Title: TG O-22:0_18:1_20:1

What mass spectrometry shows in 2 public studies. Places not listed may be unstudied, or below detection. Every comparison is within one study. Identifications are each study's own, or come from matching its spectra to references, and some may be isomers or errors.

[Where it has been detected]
- blood plasma (Mus musculus): 1 study
- blood plasma (Rattus norvegicus): 1 study

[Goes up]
- blood plasma of rats fed a low-fat control diet; after meal vs before meal, control low-fat diet: 2x (n=10)

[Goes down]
- blood plasma of rats fed a high-fat diet vs blood plasma of rats fed a low-fat control diet; high-fat diet vs low-fat control diet, after meal: 2.9x (n=10)